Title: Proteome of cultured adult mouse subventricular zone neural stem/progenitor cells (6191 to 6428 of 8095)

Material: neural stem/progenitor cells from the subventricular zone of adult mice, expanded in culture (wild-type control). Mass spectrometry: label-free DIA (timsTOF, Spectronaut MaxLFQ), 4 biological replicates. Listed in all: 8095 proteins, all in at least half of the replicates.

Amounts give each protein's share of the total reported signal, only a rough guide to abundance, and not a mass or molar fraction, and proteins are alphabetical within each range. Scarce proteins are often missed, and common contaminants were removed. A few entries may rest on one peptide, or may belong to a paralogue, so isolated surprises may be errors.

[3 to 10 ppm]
Alpha- and gamma-adaptin-binding protein p34 (Aagab) [Q8R2R3]; ATP-binding cassette sub-family D member 1 (Abcd1) [P48410]; Protein ABHD15 (Abhd15) [Q5F2F2]; Ankyrin repeat- and BTB/POZ domain-containing protein 3 (Abtb3) [Q6GQW0]; tRNA-specific adenosine deaminase 1 (Adat1) [Q9JHI2]; Actin filament-associated protein 1 (Afap1) [Q80YS6]; 5-aminolevulinate synthase, non-specific, mitochondrial (Alas1) [Q8VC19]; APC membrane recruitment protein 2 (Amer2) [Q8CCJ4]; AMP deaminase 3 (Ampd3) [O08739]; Anaphase-promoting complex subunit 11 (Anapc11) [Q9CPX9]; AP-4 complex subunit epsilon-1 (Ap4e1) [Q80V94]; AP-5 complex subunit beta-1 (Ap5b1) [Q3TAP4]; ADP-ribosylation factor 1 (Arf1) [P84078]; Rho guanine nucleotide exchange factor 9 (Arhgef9) [Q3UTH8]; ADP-ribosylation factor-like protein 15 (Arl15) [Q8BGR6]; ADP-ribosylation factor-like protein 6-interacting protein 6 (Arl6ip6) [Q8BH07]; Asparagine synthetase domain-containing protein 1 (Asnsd1) [Q8BFS9]; B9 domain-containing protein 2 (B9d2) [Q3UK10].
Bromodomain adjacent to zinc finger domain protein 2B (Baz2b) [A2AUY4]; BCAS3 microtubule associated cell migration factor (Bcas3) [Q8CCN5]; BET1-like protein (Bet1l) [O35153]; Protein BEX2 (Bex2) [Q9WTZ8]; Bone morphogenetic protein 7 (Bmp7) [P23359]; Biorientation of chromosomes in cell division protein 1 (Bod1) [Q5SQY2]; Bcl-2-related ovarian killer protein (Bok) [O35425]; BLOC-1-related complex subunit 8 (Borcs8) [Q9D6Y4]; Serine/threonine-protein kinase B-raf (Braf) [P28028]; Glycoprotein-N-acetylgalactosamine 3-beta-galactosyltransferase 1 (C1galt1) [Q9JJ06]; Phospholipid transfer protein C2CD2L (C2cd2l) [Q80X80]; Cell adhesion molecule 2 (Cadm2) [Q8BLQ9]; Calpain-15 (Capn15) [Q9JLG8]; Caskin-1 (Caskin1) [Q6P9K8]; Cytosolic arginine sensor for mTORC1 subunit 2 (Castor2) [Q8CAB8]; E3 ubiquitin-protein ligase CBL-B (Cblb) [Q3TTA7]; Phosphatidate cytidylyltransferase 2 (Cds2) [Q99L43]; Centromere protein M (Cenpm) [Q9CQA0].
Centrosomal protein of 104 kDa (Cep104) [Q80V31]; Centrosomal protein of 120 kDa (Cep120) [Q7TSG1]; Centrosomal protein of 76 kDa (Cep76) [Q0VEJ0]; Ceramide synthase 1 (Cers1) [P27545]; Cytoskeleton-associated protein 2-like (Ckap2l) [Q7TS74]; Claudin domain-containing protein 1 (Cldnd1) [Q9CQX5]; Clusterin-associated protein 1 (Cluap1) [Q8R3P7]; Cytochrome c oxidase assembly protein COX19 (Cox19) [Q8K0C8]; Death domain-containing protein CRADD (Cradd) [O88843]; Ubiquitin carboxyl-terminal hydrolase CYLD (Cyld) [Q80TQ2]; Cytochrome P450 4F3 (Cyp4f3) [Q99N16]; mRNA-decapping enzyme 1B (Dcp1b) [Q3U564]; DENN domain-containing protein 1B (Dennd1b) [Q3U1T9]; Deubiquitinase DESI2 (Desi2) [Q9D291]; Distal membrane-arm assembly complex protein 2 (Dmac2) [Q9D7K5]; Protein kintoun (Dnaaf2) [Q8BPI1]; Protein DOP1B (Dop1b) [Q3UHQ6]; Protein DPCD (Dpcd) [Q8BPA8].
Probable E3 ubiquitin-protein ligase DTX3 (Dtx3) [Q80V91]; tRNA-dihydrouridine(20) synthase [NAD(P)+]-like (Dus2) [Q9D7B1]; Dual specificity protein phosphatase 6 (Dusp6) [Q9DBB1]; Cytoplasmic dynein 2 intermediate chain 1 (Dync2i1) [Q8C761]; EF-hand calcium-binding domain-containing protein 14 (Efcab14) [Q8BGQ6]; Ephrin-B1 (Efnb1) [P52795]; ETS domain-containing protein Elk-3 (Elk3) [P41971]; RNA polymerase II elongation factor ELL (Ell) [O08856]; Very long chain fatty acid elongase 2 (Elovl2) [Q9JLJ4]; Protein FAM171A2 (Fam171a2) [A2A699]; Protein FAM185A (Fam185a) [Q7TPD2]; Protein FAM32A (Fam32a) [Q9CR80]; Fanconi anemia group D2 protein homolog (Fancd2) [Q80V62]; F-box only protein 42 (Fbxo42) [Q6PDJ6]; FERRY endosomal RAB5 effector complex subunit 3 (Ferry3) [Q91YN0]; Fasciculation and elongation protein zeta-2 (Fez2) [Q6TYB5]; FYVE, RhoGEF and PH domain-containing protein 6 (Fgd6) [Q69ZL1]; FIGNL1-interacting regulator of recombination and mitosis (Firrm) [Q3TQQ9].
Flotillin-2 (Flot2) [Q60634]; Choline/ethanolamine transporter FLVCR1 (Flvcr1) [B2RXV4]; Folylpolyglutamate synthase, mitochondrial (Fpgs) [P48760]; Extracellular matrix organizing protein FRAS1 (Fras1) [Q80T14]; Fibroblast growth factor receptor substrate 2 (Frs2) [Q8C180]; GA-binding protein subunit beta-2 (Gabpb2) [P81069]; Growth arrest-specific protein 1 (Gas1) [Q01721]; Beta-1,3-galactosyl-O-glycosyl-glycoprotein beta-1,6-N-acetylglucosaminyltransferase 4 (Gcnt4) [E9Q649]; Gem-associated protein 8 (Gemin8) [Q8BHE1]; ADP-ribosylation factor-binding protein GGA3 (Gga3) [Q8BMI3]; Gamma-glutamylaminecyclotransferase (Ggact) [Q923B0]; GH3 domain-containing protein (Ghdc) [Q99J23]; Geminin (Gmnn) [O88513]; Guanine nucleotide-binding protein subunit alpha-12 (Gna12) [P27600]; EKC/KEOPS complex subunit GON7 (Gon7) [P0C8B4]; G protein pathway suppressor 2 (Gps2) [Q921N8]; Transcription initiation factor IIA subunit 2 (Gtf2a2) [Q80ZM7]; Transcription factor IIIA (Gtf3a) [Q8VHT7].
5-taurinomethyluridine-[tRNA] synthase subunit GTPB3, mitochondrial (Gtpbp3) [Q923K4]; Homocysteine-responsive endoplasmic reticulum-resident ubiquitin-like domain member 2 protein (Herpud2) [Q9JJC9]; Hypermethylated in cancer 2 protein (Hic2) [Q9JLZ6]; Adenosine 5'-monophosphoramidase HINT3 (Hint3) [Q9CPS6]; Homeobox and leucine zipper protein Homez (Homez) [Q80W88]; Inhibitor of Bruton tyrosine kinase (Ibtk) [Q6ZPR6]; Insulin-like growth factor-binding protein 4 (Igfbp4) [P47879]; Zinc finger protein Pegasus (Ikzf5) [Q8BU00]; Interleukin-6 receptor subunit beta (Il6st) [Q00560]; Inositol polyphosphate 5-phosphatase K (Inpp5k) [Q8C5L6]; Inositol hexakisphosphate kinase 1 (Ip6k1) [Q6PD10]; Insulin receptor substrate 2 (Irs2) [P81122]; KICSTOR complex protein ITFG2 (Itfg2) [Q91WI7]; Inositol-tetrakisphosphate 1-kinase (Itpk1) [Q8BYN3]; Protein Jumonji (Jarid2) [Q62315]; Transcription factor JunD (Jund) [P15066]; KAT8 regulatory NSL complex subunit 2 (Kansl2) [Q8BQR4]; Kelch repeat and BTB domain-containing protein 4 (Kbtbd4) [Q8R179].
Krueppel-like factor 13 (Klf13) [Q9JJZ6]; Kelch domain-containing protein 10 (Klhdc10) [Q6PAR0]; KICSTOR complex protein kaptin (Kptn) [Q8VCX6]; KxDL motif-containing protein 1 (Kxd1) [Q80XH1]; Protein lin-37 homolog (Lin37) [Q9D8N6]; Low-density lipoprotein receptor-related protein 6 (Lrp6) [O88572]; Tumor necrosis factor receptor superfamily member 3 (Ltbr) [P50284]; Transcription factor MafG (Mafg) [O54790]; Microtubule-associated protein 1 light chain 3 alpha (Map1lc3a) [Q91VR7]; Mitogen-activated protein kinase 8 (Mapk8) [Q91Y86]; Mitogen-activated protein kinase-binding protein 1 (Mapkbp1) [Q6NS57]; Serine/threonine-protein kinase MARK1 (Mark1) [Q8VHJ5]; Matrilin-2 (Matn2) [O08746]; MAP3K12-binding inhibitory protein 1 (Mbip) [Q99LQ1]; Mitochondrial calcium uniporter regulator 1 (Mcur1) [Q9CXD6]; MAM domain-containing glycosylphosphatidylinositol anchor protein 2 (Mdga2) [P60755]; MTOR-associated protein MEAK7 (Meak7) [Q8K0P3]; Mediator of RNA polymerase II transcription subunit 26 (Med26) [Q7TN02].
Myocyte-specific enhancer factor 2A (Mef2a) [Q60929]; Ribosome assembly protein METTL17, mitochondrial (Mettl17) [Q3U2U7]; Protein N-lysine methyltransferase METTL21A (Mettl21A) [Q9CQL0]; tRNA N(3)-cytidine methyltransferase METTL6 (Mettl6) [Q8BVH9]; Protein Mis18-alpha (Mis18a) [Q9CZJ6]; Methylmalonic aciduria type A homolog, mitochondrial (Mmaa) [Q8C7H1]; rRNA methyltransferase 1, mitochondrial (Mrm1) [Q99J25]; Large ribosomal subunit protein bL34m (Mrpl34) [Q99N91]; Large ribosomal subunit protein mL42 (Mrpl42) [Q9CPV3]; Large ribosomal subunit protein mL52 (Mrpl52) [Q9D0Y8]; Mitochondrial fission regulator 2 (Mtfr2) [Q8VED8]; Matrix-remodeling-associated protein 7 (Mxra7) [Q9CZH7]; Nuclear distribution protein nudE-like 1 (Ndel1) [Q9ERR1]; Neuronal growth regulator 1 (Negr1) [Q80Z24]; Nuclear factor 1 C-type (Nfic) [P70255]; Nuclear transcription factor Y subunit alpha (Nfya) [P23708]; NF-kappa-B-activating protein (Nkap) [Q9D0F4]; Nocturnin (Noct) [O35710].
NOP protein chaperone 1 (Nopchap1) [Q9CX66]; Nephrocystin-4 (Nphp4) [P59240]; Netrin-1 (Ntn1) [O09118]; Metalloendopeptidase OMA1, mitochondrial (Oma1) [Q9D8H7]; Oligodendrocyte-myelin glycoprotein (Omg) [Q63912]; ORM1-like protein 2 (Ormdl2) [Q9CQZ0]; Oxysterol-binding protein-related protein 10 (Osbpl10) [S4R1M9]; Oxysterol-binding protein-related protein 3 (Osbpl3) [Q9DBS9]; Protein mono-ADP-ribosyltransferase PARP12 (Parp12) [Q8BZ20]; Myomegalin (Pde4dip) [Q80YT7]; Phagosome assembly factor 1 (Phaf1) [Q922R1]; PRKCA-binding protein (Pick1) [Q62083]; PTB-containing, cubilin and LRP1-interacting protein (Pid1) [Q3UBG2]; Phosphatidylinositol 4-phosphate 5-kinase type-1 alpha (Pip5k1a) [P70182]; cAMP-dependent protein kinase inhibitor alpha (Pkia) [P63248]; Ribonuclease P/MRP protein subunit POP5 (Pop5) [Q9DB28]; POU domain, class 3, transcription factor 2 (Pou3f2) [P31360]; Protein phosphatase 1D (Ppm1d) [Q9QZ67].
Serine protease 23 (Prss23) [Q9D6X6]; Homologous-pairing protein 2 homolog (Psmc3ip) [O35047]; Pituitary tumor-transforming gene 1 protein-interacting protein (Pttg1ip) [Q8R143]; PX domain-containing protein kinase-like protein (Pxk) [Q8BX57]; Uncharacterized protein C1orf198 homolog (Q8C3W1); UPF0235 protein C15orf40 homolog (Q9CRC3); R3H domain-containing protein 4 (R3hdm4) [Q4VBF2]; Ras-related protein Rab-34 (Rab34) [Q64008]; ATP-dependent DNA helicase Q1 (Recql) [Q9Z129]; Proto-oncogene c-Rel (Rel) [P15307]; RNA exonuclease 1 homolog (Rexo1) [Q7TT28]; E3 ubiquitin-protein ligase RNF115 (Rnf115) [Q9D0C1]; Active regulator of SIRT1 (Rps19bp1) [Q8C6B9]; Mitochondrial mRNA pseudouridine synthase Rpusd3 (Rpusd3) [Q14AI6]; Ras-responsive element-binding protein 1 (Rreb1) [Q3UH06]; Ribosomal RNA processing protein 36 homolog (Rrp36) [Q3UFY0]; Selenoprotein S (Selenos) [Q9BCZ4]; Semaphorin-6A (Sema6a) [O35464].
Small G protein signaling modulator 3 (Sgsm3) [Q8VCZ6]; Small glutamine-rich tetratricopeptide repeat-containing protein beta (Sgtb) [Q8VD33]; SHC-transforming protein 3 (Shc3) [Q61120]; SIN3-HDAC complex-associated factor (Sinhcaf) [Q8C8M1]; Solute carrier family 15 member 4 (Slc15a4) [Q91W98]; Mitochondrial thiamine pyrophosphate carrier (Slc25a19) [Q9DAM5]; Sodium/hydrogen exchanger 1 (Slc9a1) [Q61165]; Mothers against decapentaplegic homolog 3 (Smad3) [Q8BUN5]; Smoothelin (Smtn) [Q921U8]; Protein spire homolog 1 (Spire1) [Q52KF3]; Speckle-type POZ protein (Spop) [Q6ZWS8]; Serine racemase (Srr) [Q9QZX7]; Serine/threonine-protein kinase 17B (Stk17b) [Q8BG48]; Syntaxin-binding protein 5 (Stxbp5) [Q8K400]; Small vasohibin-binding protein (Svbp) [Q99LQ4]; Transcription initiation factor TFIID subunit 8 (Taf8) [Q9EQH4]; Telomeric repeat-binding factor 1 (Terf1) [P70371]; Thrombospondin type-1 domain-containing protein 7A (Thsd7a) [Q69ZU6].
Treslin (Ticrr) [Q8BQ33]; Complex I assembly factor TMEM126B, mitochondrial (Tmem126b) [Q9D1R1]; Transmembrane protein 160 (Tmem160) [Q9D938]; Transmembrane protein 237 (Tmem237) [Q3V0J1]; Transmembrane protein 254 (Tmem254) [P0DN89]; Transmembrane protein 256 (Tmem256) [Q5F285]; Dolichyl-diphosphooligosaccharide--protein glycosyltransferase subunit TMEM258 (Tmem258) [P61166]; Transmembrane protein 59 (Tmem59) [Q9QY73]; Tumor necrosis factor alpha-induced protein 8 (Tnfaip8) [Q921Z5]; Poly [ADP-ribose] polymerase tankyrase-1 (Tnks) [Q6PFX9]; E3 ubiquitin-protein ligase TRIM41 (Trim41) [Q5NCC3]; E3 ubiquitin-protein ligase TRIM62 (Trim62) [Q80V85]; tRNA dimethylallyltransferase (Trit1) [Q80UN9]; Probable tRNA (uracil-O(2)-)-methyltransferase (Trmt44) [Q9D2Q2]; tRNA-splicing endonuclease subunit Sen15 (Tsen15) [Q8R3W5]; Tetraspanin-14 (Tspan14) [Q8QZY6]; Tetratricopeptide repeat protein 14 (Ttc14) [Q9CSP9]; Tetratricopeptide repeat protein 19, mitochondrial (Ttc19) [Q8CC21].
Splicing factor U2AF 26 kDa subunit (U2af1l4) [Q8BGJ9]; Uridine-cytidine kinase-like 1 (Uckl1) [Q91YL3]; Protein unc-13 homolog B (Unc13b) [Q9Z1N9]; Ubiquitin carboxyl-terminal hydrolase 30 (Usp30) [Q3UN04]; Ubiquitin carboxyl-terminal hydrolase 37 (Usp37) [Q8C0R0]; Probable U3 small nucleolar RNA-associated protein 11 (Utp11) [Q9CZJ1]; Vezatin (Vezt) [Q3ZK22]; Vacuolar protein sorting-associated protein 37A (Vps37a) [Q8CHS8]; WD repeat-containing protein 62 (Wdr62) [Q3U3T8]; WD repeat-containing protein 90 (Wdr90) [Q6ZPG2]; Solute carrier family 53 member 1 (Xpr1) [Q9Z0U0]; Zinc finger BED domain-containing protein 3 (Zbed3) [Q9D0L1]; Zinc finger and BTB domain-containing protein 1 (Zbtb1) [Q91VL9]; Zinc finger and BTB domain-containing protein 18 (Zbtb18) [Q9WUK6]; Transcriptional regulator Kaiso (Zbtb33) [Q8BN78]; Zinc finger CCHC-type and RNA-binding motif-containing protein 1 (Zcrb1) [Q9CZ96]; Palmitoyltransferase ZDHHC3 (Zdhhc3) [Q8R173]; Zinc finger protein 37 (Zfp37) [P17141].
Abscission/NoCut checkpoint regulator (Zfyve19) [Q9DAZ9]; Zinc finger protein with KRAB and SCAN domains 1 (Zkscan1) [Q8BGS3]; Zinc finger protein OZF (Znf146) [Q8BQN6]; Zinc finger protein 260 (Znf260) [Q62513].